**GK – Uncharacterized protein, Canis lupus**

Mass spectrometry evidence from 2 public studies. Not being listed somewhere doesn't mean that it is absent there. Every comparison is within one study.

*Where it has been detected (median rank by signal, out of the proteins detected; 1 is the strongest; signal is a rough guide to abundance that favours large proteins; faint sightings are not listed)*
  endothelial colony-forming cells [rank 3400 of 7200 (1 study)]

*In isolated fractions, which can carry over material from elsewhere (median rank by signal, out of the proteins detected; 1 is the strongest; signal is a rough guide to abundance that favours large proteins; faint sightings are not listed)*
  jejunum, mucus [rank 460 of 3500 (1 study)]
  ileum, mucus [rank 570 of 3100 (1 study)]
  duodenum, mucus [rank 850 of 3300 (1 study)]

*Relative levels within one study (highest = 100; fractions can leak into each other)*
  jejunum mucus 100, ileum mucus 74, duodenum mucus 33, distal colon mucus 8, down to cecum mucus 2

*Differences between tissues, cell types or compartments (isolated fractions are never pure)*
  gastrointestinal mucus from dogs; proximal colon vs jejunum: 38x lower (n=2)